# Dopamine 4-sulfate

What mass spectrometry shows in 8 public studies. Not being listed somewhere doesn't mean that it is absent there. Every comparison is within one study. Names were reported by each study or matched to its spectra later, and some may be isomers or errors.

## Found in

* blood plasma (Homo sapiens); 5 studies
* urine (Homo sapiens); 2 studies
* blood serum (Homo sapiens); 1 study
* blood serum (Homo sapiens with Plasmodium falciparum); 1 study
* hippocampus (Rattus norvegicus); 1 study

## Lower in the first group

* during COVID-19 vs before COVID-19 diagnosis, in plasma of patients with COVID-19: 2-fold (n=86)